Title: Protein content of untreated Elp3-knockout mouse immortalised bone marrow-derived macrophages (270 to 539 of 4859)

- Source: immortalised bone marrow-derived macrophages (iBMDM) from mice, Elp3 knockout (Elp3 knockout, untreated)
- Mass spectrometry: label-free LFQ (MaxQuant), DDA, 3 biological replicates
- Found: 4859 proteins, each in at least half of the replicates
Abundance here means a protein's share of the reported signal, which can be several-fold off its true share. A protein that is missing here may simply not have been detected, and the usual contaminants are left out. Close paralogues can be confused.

- H1-3 – Histone H1.3 [0.076%]
- Vcp – Transitional endoplasmic reticulum ATPase [0.076%]
- Rbmxl1 – RNA binding motif protein, X-linked-like-1 [0.075%]
- Ddost – Dolichyl-diphosphooligosaccharide--protein glycosyltransferase 48 kDa subunit [0.075%]
- Gdi2 – Rab GDP dissociation inhibitor beta [0.075%]
- Fkbp1a – Peptidyl-prolyl cis-trans isomerase FKBP1A [0.075%]
- Cd44 – CD44 antigen [0.075%]
- Sf3b1 – Splicing factor 3B subunit 1 [0.075%]
- Taldo1 – Transaldolase [0.075%]
- Anp32b – Acidic leucine-rich nuclear phosphoprotein 32 family member B [0.075%]
- Atp6v1f – V-type proton ATPase subunit F [0.074%]
- Mbnl1 – Muscleblind-like protein 1 [0.073%]
- Matr3 – Matrin-3 [0.073%]
- Crip1 – Cysteine-rich protein 1 [0.072%]
- Trmt112 – Multifunctional methyltransferase subunit TRM112-like protein [0.072%]
- Ganab – Neutral alpha-glucosidase AB [0.072%]
- Wdr1 – WD repeat-containing protein 1 [0.072%]
- Eif4h – Eukaryotic translation initiation factor 4H [0.072%]
- Eif4a1 – Eukaryotic initiation factor 4A-I [0.071%]
- Isyna1 – Inositol-3-phosphate synthase 1 [0.071%]
- Hnrnpd – Heterogeneous nuclear ribonucleoprotein D0 [0.07%]
- U2af2 – Splicing factor U2AF 65 kDa subunit [0.069%]
- Akr1a1 – Aldo-keto reductase family 1 member A1 [0.069%]
- Magohb/Magoh – Protein mago nashi homolog 2 [0.069%]
- Arf1/Arf3 – ADP-ribosylation factor 1 [0.069%]
- Lsp1 – Lymphocyte-specific protein 1 [0.069%]
- Akr1b1 – Aldo-keto reductase family 1 member B1 [0.068%]
- Dhx15 – ATP-dependent RNA helicase DHX15 [0.068%]
- Ahcy – Adenosylhomocysteinase [0.068%]
- Rpl6 – Large ribosomal subunit protein eL6 [0.067%]
- Arhgdia – Rho GDP-dissociation inhibitor 1 [0.067%]
- Tln1 – Talin-1 [0.066%]
- Rpl9 – Large ribosomal subunit protein uL6 [0.066%]
- Snd1 – Staphylococcal nuclease domain-containing protein 1 [0.066%]
- Oat – Ornithine aminotransferase, mitochondrial [0.066%]
- Rps3a – Small ribosomal subunit protein eS1 [0.066%]
- Anp32a – Acidic leucine-rich nuclear phosphoprotein 32 family member A [0.066%]
- Akr1b8 – Aldose reductase-related protein 2 [0.065%]
- Mphosph10 – U3 small nucleolar ribonucleoprotein protein MPP10 [0.065%]
- Pdia6 – Protein disulfide-isomerase A6 [0.064%]
- Rps13 – Small ribosomal subunit protein uS15 [0.064%]
- G6pdx – Glucose-6-phosphate 1-dehydrogenase X [0.064%]
- Mcm7 – DNA replication licensing factor MCM7 [0.064%]
- U2af1 – Splicing factor U2AF 35 kDa subunit [0.064%]
- Aldh9a1 – 4-trimethylaminobutyraldehyde dehydrogenase [0.064%]
- Eif3g – Eukaryotic translation initiation factor 3 subunit G [0.063%]
- Ptpn1 – Tyrosine-protein phosphatase non-receptor type 1 [0.063%]
- Cltc – Clathrin heavy chain 1 [0.063%]
- Eftud2 – 116 kDa U5 small nuclear ribonucleoprotein component [0.063%]
- Mcm2 – DNA replication licensing factor MCM2 [0.063%]
- Ckb – Creatine kinase B-type [0.063%]
- Nsfl1c – NSFL1 cofactor p47 [0.063%]
- Pcbp2 – Poly(rC)-binding protein 2 [0.062%]
- Ints7 – Integrator complex subunit 7 [0.062%]
- Safb2 – Scaffold attachment factor B2 [0.062%]
- Mthfd1l – Monofunctional C1-tetrahydrofolate synthase, mitochondrial [0.062%]
- Psat1 – Phosphoserine aminotransferase [0.062%]
- Pycard – Apoptosis-associated speck-like protein containing a CARD [0.061%]
- H1-2 – Histone H1.2 [0.061%]
- Ctsz – Cathepsin Z [0.061%]
- Acat1 – Acetyl-CoA acetyltransferase, mitochondrial [0.061%]
- Asns – Asparagine synthetase [glutamine-hydrolyzing] [0.061%]
- Flna – Filamin-A [0.061%]
- Mcm4 – DNA replication licensing factor MCM4 [0.06%]
- Eif3h – Eukaryotic translation initiation factor 3 subunit H [0.06%]
- Fkbp4 – Peptidyl-prolyl cis-trans isomerase FKBP4 [0.06%]
- Eif3e – Eukaryotic translation initiation factor 3 subunit E [0.06%]
- Rhog – Rho-related GTP-binding protein RhoG [0.06%]
- Eprs1 – Bifunctional glutamate/proline--tRNA ligase [0.06%]
- Glud1 – Glutamate dehydrogenase 1, mitochondrial [0.06%]
- Ywhaz – 14-3-3 protein zeta/delta [0.059%]
- Cacybp – Calcyclin-binding protein [0.059%]
- Lrrc59 – Leucine-rich repeat-containing protein 59 [0.059%]
- Rrbp1 – Ribosome-binding protein 1 [0.059%]
- Lamtor3 – Ragulator complex protein LAMTOR3 [0.059%]
- Smarca5 – SWI/SNF-related matrix-associated actin-dependent regulator of chromatin subfamily A member 5 [0.059%]
- Ddx18 – ATP-dependent RNA helicase DDX18 [0.058%]
- Fh – Fumarate hydratase, mitochondrial [0.058%]
- Ddx1 – ATP-dependent RNA helicase DDX1 [0.058%]
- Myh9 – Myosin-9 [0.058%]
- Adss2 – Adenylosuccinate synthetase isozyme 2 [0.058%]
- Stip1 – Stress-induced-phosphoprotein 1 [0.058%]
- Mtap – S-methyl-5'-thioadenosine phosphorylase [0.058%]
- Ubtf – Nucleolar transcription factor 1 [0.058%]
- Jpt1 – Jupiter microtubule associated homolog 1 [0.058%]
- Znrd2 – Protein ZNRD2 [0.058%]
- Ywhae – 14-3-3 protein epsilon [0.058%]
- Fubp1 – Far upstream element-binding protein 1 [0.057%]
- Kpna3 – Importin subunit alpha-4 [0.057%]
- Mri1 – Methylthioribose-1-phosphate isomerase [0.057%]
- Eloc – Elongin-C [0.057%]
- Ssb – Lupus La protein homolog [0.057%]
- Smu1 – WD40 repeat-containing protein SMU1 [0.057%]
- Ptgs1 – Prostaglandin G/H synthase 1 [0.057%]
- Coro1c – Coronin-1C [0.057%]
- Nap1l1 – Nucleosome assembly protein 1-like 1 [0.057%]
- Sf3b3 – Splicing factor 3B subunit 3 [0.057%]
- Cox4i1 – Cytochrome c oxidase subunit 4 isoform 1, mitochondrial [0.057%]
- Sf3a1 – Splicing factor 3A subunit 1 [0.056%]
- Hprt1 – Hypoxanthine-guanine phosphoribosyltransferase [0.056%]
- Cdc37 – Hsp90 co-chaperone Cdc37 [0.056%]
- Stmn1 – Stathmin [0.056%]
- G3bp2 – Ras GTPase-activating protein-binding protein 2 [0.056%]
- Clint1 – Clathrin interactor 1 [0.056%]
- Blmh – Bleomycin hydrolase [0.056%]
- Samhd1 – Deoxynucleoside triphosphate triphosphohydrolase SAMHD1 [0.056%]
- Sdha – Succinate dehydrogenase [ubiquinone] flavoprotein subunit, mitochondrial [0.056%]
- Aprt – Adenine phosphoribosyltransferase [0.055%]
- Arl6ip5 – PRA1 family protein 3 [0.055%]
- Snrpb/Snrpn – Small nuclear ribonucleoprotein-associated protein B [0.055%]
- Tpp1 – Tripeptidyl-peptidase 1 [0.055%]
- Rps3 – Small ribosomal subunit protein uS3 [0.055%]
- Ddx39b – Spliceosome RNA helicase Ddx39b [0.055%]
- Lasp1 – LIM and SH3 domain protein 1 [0.055%]
- Psmd2 – 26S proteasome non-ATPase regulatory subunit 2 [0.055%]
- Luc7l2 – Putative RNA-binding protein Luc7-like 2 [0.054%]
- Mcm3 – DNA replication licensing factor MCM3 [0.054%]
- Rrp1 – Ribosomal RNA processing protein 1 homolog A [0.054%]
- Atp5f1c – ATP synthase F(1) complex subunit gamma, mitochondrial [0.054%]
- Pgd – 6-phosphogluconate dehydrogenase, decarboxylating [0.054%]
- C1qbp – Complement component 1 Q subcomponent-binding protein, mitochondrial [0.054%]
- Cyb5b – Cytochrome b5 type B [0.054%]
- Scamp1 – Secretory carrier-associated membrane protein 1 [0.054%]
- Suclg1 – Succinate--CoA ligase [ADP/GDP-forming] subunit alpha, mitochondrial [0.053%]
- Smad2/Smad3 – Mothers against decapentaplegic homolog 2 [0.053%, seen in 2 of 3]
- Itgam – Integrin alpha-M [0.053%]
- Eif3l – Eukaryotic translation initiation factor 3 subunit L [0.053%]
- Tfrc – Transferrin receptor protein 1 [0.053%]
- Nop56 – Nucleolar protein 56 [0.053%]
- Hyou1 – Hypoxia up-regulated protein 1 [0.053%]
- Tubb6 – Tubulin beta-6 chain [0.053%]
- Serpinb6 – Serpin B6 [0.053%]
- Ipo5 – Importin-5 [0.053%]
- Otub1 – Ubiquitin thioesterase OTUB1 [0.053%]
- Rmc1 – Regulator of MON1-CCZ1 complex [0.053%]
- Eif2s2 – Eukaryotic translation initiation factor 2 subunit 2 [0.052%]
- Cat – Catalase [0.052%]
- Rpl22 – Large ribosomal subunit protein eL22 [0.052%]
- Rpl36 – Large ribosomal subunit protein eL36 [0.052%]
- Tmem43 – Transmembrane protein 43 [0.052%]
- Clic1 – Chloride intracellular channel protein 1 [0.051%]
- Capn2 – Calpain-2 catalytic subunit [0.051%]
- Khsrp – Far upstream element-binding protein 2 [0.051%]
- Rps2 – Small ribosomal subunit protein uS5 [0.051%]
- Eif4b – Eukaryotic translation initiation factor 4B [0.05%]
- Psma7 – Proteasome subunit alpha type-7 [0.05%]
- Pus7 – Pseudouridylate synthase 7 homolog [0.05%]
- Atp1a1 – Sodium/potassium-transporting ATPase subunit alpha-1 [0.05%]
- Prkcsh – Glucosidase 2 subunit beta [0.05%]
- Rpn1 – Dolichyl-diphosphooligosaccharide--protein glycosyltransferase subunit 1 [0.05%]
- Snrpd3 – Small nuclear ribonucleoprotein Sm D3 [0.05%]
- Polr2j – DNA-directed RNA polymerase II subunit RPB11 [0.05%]
- Dazap1 – DAZ-associated protein 1 [0.05%]
- Gsto1 – Glutathione S-transferase omega-1 [0.049%]
- Psmc1 – 26S proteasome regulatory subunit 4 [0.049%]
- Khdrbs1 – KH domain-containing, RNA-binding, signal transduction-associated protein 1 [0.049%]
- Rpl10a – Large ribosomal subunit protein uL1 [0.049%]
- Mthfd2 – Bifunctional methylenetetrahydrofolate dehydrogenase/cyclohydrolase, mitochondrial [0.049%]
- Uqcrc1 – Cytochrome b-c1 complex subunit 1, mitochondrial [0.049%]
- Eif3f – Eukaryotic translation initiation factor 3 subunit F [0.049%]
- Rpl24 – Large ribosomal subunit protein eL24 [0.049%]
- Farsa – Phenylalanine--tRNA ligase alpha subunit [0.049%]
- Vps35 – Vacuolar protein sorting-associated protein 35 [0.049%]
- Psmd11 – 26S proteasome non-ATPase regulatory subunit 11 [0.049%]
- Hspa4 – Heat shock 70 kDa protein 4 [0.048%]
- Tor1aip1 – Torsin-1A-interacting protein 1 [0.048%]
- Rpl29 – Large ribosomal subunit protein eL29 [0.048%]
- Pdha1 – Pyruvate dehydrogenase E1 component subunit alpha, somatic form, mitochondrial [0.048%]
- Calu – Calumenin [0.048%]
- Bola2 – BolA-like protein 2 [0.048%]
- Psph – Phosphoserine phosphatase [0.048%]
- Rbm39 – RNA-binding protein 39 [0.047%]
- Snx2 – Sorting nexin-2 [0.047%]
- Parp1 – Poly [ADP-ribose] polymerase 1 [0.047%]
- Sdf2l1 – Stromal cell-derived factor 2-like protein 1 [0.047%]
- Rplp0 – Large ribosomal subunit protein uL10 [0.047%]
- Csnk2a1 – Casein kinase II subunit alpha [0.047%]
- Tsn – Translin [0.047%]
- Pfkm – ATP-dependent 6-phosphofructokinase, muscle type [0.047%]
- Eif4a3 – Eukaryotic initiation factor 4A-III [0.047%]
- Gfer – FAD-linked sulfhydryl oxidase ALR [0.047%]
- Cdk1 – Cyclin-dependent kinase 1 [0.047%]
- Srsf10 – Serine/arginine-rich splicing factor 10 [0.047%]
- Swap70 – Switch-associated protein 70 [0.047%]
- Mapk1 – Mitogen-activated protein kinase 1 [0.046%]
- Rps16 – Small ribosomal subunit protein uS9 [0.046%]
- Hmox2 – Heme oxygenase 2 [0.046%]
- Znf593 – Zinc finger protein 593 [0.046%]
- Aldh18a1 – Delta-1-pyrroline-5-carboxylate synthase [0.046%]
- Ak4 – Adenylate kinase 4, mitochondrial [0.046%]
- Hnrnph2 – Heterogeneous nuclear ribonucleoprotein H2 [0.046%]
- Rab7a – Ras-related protein Rab-7a [0.046%]
- Fen1 – Flap endonuclease 1 [0.046%]
- Lpxn – Leupaxin [0.046%]
- Atp1b3 – Sodium/potassium-transporting ATPase subunit beta-3 [0.046%]
- Wdr43 – WD repeat-containing protein 43 [0.046%]
- Snrnp200 – U5 small nuclear ribonucleoprotein 200 kDa helicase [0.046%]
- Nedd8 – Ubiquitin-like protein NEDD8 [0.046%]
- Bin1 – Myc box-dependent-interacting protein 1 [0.045%]
- Strap – Serine-threonine kinase receptor-associated protein [0.045%]
- Pitrm1 – Presequence protease, mitochondrial [0.045%]
- Cdk4 – Cyclin-dependent kinase 4 [0.045%]
- Ppp5c – Serine/threonine-protein phosphatase 5 [0.045%]
- Pnp – Purine nucleoside phosphorylase [0.045%]
- S100a6 – Protein S100-A6 [0.045%]
- Pcbp1 – Poly(rC)-binding protein 1 [0.045%]
- Naa50 – N-alpha-acetyltransferase 50 [0.045%]
- Ube2l3 – Ubiquitin-conjugating enzyme E2 L3 [0.045%]
- Serf2 – Small EDRK-rich factor 2 [0.045%]
- Snx3 – Sorting nexin-3 [0.045%]
- Stx4 – Syntaxin-4 [0.045%]
- Blvrb – Flavin reductase (NADPH) [0.045%]
- Cyc1 – Cytochrome c1, heme protein, mitochondrial [0.044%]
- Clta – Clathrin light chain A [0.044%]
- Mat2a – S-adenosylmethionine synthase isoform type-2 [0.044%]
- Usp38 – Ubiquitin carboxyl-terminal hydrolase 38 [0.044%]
- Csrp1 – Cysteine and glycine-rich protein 1 [0.044%]
- Psmb6 – Proteasome subunit beta type-6 [0.044%]
- S100a11 – Protein S100-A11 [0.044%]
- Idh2 – Isocitrate dehydrogenase [NADP], mitochondrial [0.044%]
- Cisd1 – CDGSH iron-sulfur domain-containing protein 1 [0.044%]
- Sars1 – Serine--tRNA ligase, cytoplasmic [0.044%]
- Dnajb11 – DnaJ homolog subfamily B member 11 [0.044%]
- Atp5po – ATP synthase peripheral stalk subunit OSCP, mitochondrial [0.044%]
- Prpf19 – Pre-mRNA-processing factor 19 [0.044%]
- Pfas – Phosphoribosylformylglycinamidine synthase [0.043%]
- Pcna – Proliferating cell nuclear antigen [0.043%]
- Acly – ATP-citrate synthase [0.043%]
- Eef1d – Elongation factor 1-delta [0.043%]
- Hdgf – Hepatoma-derived growth factor [0.043%]
- Atp5pb – ATP synthase peripheral stalk subunit b, mitochondrial [0.043%]
- Pnn – Pinin [0.043%]
- Myef2 – Myelin expression factor 2 [0.043%]
- Metap2 – Methionine aminopeptidase 2 [0.043%]
- Pum3 – Pumilio homolog 3 [0.043%]
- Acy1 – Aminoacylase-1 [0.043%]
- Rpl35 – Large ribosomal subunit protein uL29 [0.042%]
- Prdx3 – Thioredoxin-dependent peroxide reductase, mitochondrial [0.042%]
- Enoph1 – Enolase-phosphatase E1 [0.042%]
- H2ax – Histone H2AX [0.042%]
- Lman1 – Protein ERGIC-53 [0.042%]
- Tbcb – Tubulin-folding cofactor B [0.042%]
- Ndufv1 – NADH dehydrogenase [ubiquinone] flavoprotein 1, mitochondrial [0.042%]
- Hmox1 – Heme oxygenase 1 [0.042%]
- Aldh2 – Aldehyde dehydrogenase, mitochondrial [0.042%]
- Tpm4 – Tropomyosin alpha-4 chain [0.042%]
- Vapb – Vesicle-associated membrane protein-associated protein B [0.041%]
- Acp1 – Low molecular weight phosphotyrosine protein phosphatase [0.041%]
- Sf3b5 – Splicing factor 3B subunit 5 [0.041%]
- Syncrip – Heterogeneous nuclear ribonucleoprotein Q [0.041%]
- Gusb – Beta-glucuronidase [0.041%]
- Chd4 – Chromodomain-helicase-DNA-binding protein 4 [0.041%]
- Acaa2 – 3-ketoacyl-CoA thiolase, mitochondrial [0.041%]
- Snrnp40 – U5 small nuclear ribonucleoprotein 40 kDa protein [0.041%]
- Eif3m – Eukaryotic translation initiation factor 3 subunit M [0.041%]
- Nsun2 – RNA cytosine C(5)-methyltransferase NSUN2 [0.041%]
- Lman2 – Vesicular integral-membrane protein VIP36 [0.041%]
- Ssrp1 – FACT complex subunit SSRP1 [0.041%]
- Emb – Embigin [0.041%]
- Hnrnpc – Heterogeneous nuclear ribonucleoproteins C1/C2 [0.041%]
- Ythdf1 – YTH domain-containing family protein 1 [0.041%]
- Tmsb10 – Thymosin beta-10 [0.04%]
- Prps1 – Ribose-phosphate pyrophosphokinase 1 [0.04%]
- Srrm2 – Serine/arginine repetitive matrix protein 2 [0.04%]
- Nol7 – U3 small nucleolar RNA-associated protein NOL7 [0.04%]
- Bub3 – Mitotic checkpoint protein BUB3 [0.04%]
- Grpel1 – GrpE protein homolog 1, mitochondrial [0.04%]
- Eif3c – Eukaryotic translation initiation factor 3 subunit C [0.04%]
- Stap1 – Signal-transducing adaptor protein 1 [0.04%]
- Wdr18 – WD repeat-containing protein 18 [0.04%]